== Macaca fascicularis FUBP3 – Far upstream element binding protein 3 ==

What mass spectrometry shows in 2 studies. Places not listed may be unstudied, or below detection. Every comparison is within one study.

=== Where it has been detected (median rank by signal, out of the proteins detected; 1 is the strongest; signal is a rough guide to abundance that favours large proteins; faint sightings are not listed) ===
liver [#1200 of 4300 (1 study)]
spinal cord [#1500 of 5200 (1 study)]
cerebral cortex [#2200 of 5300 (1 study)]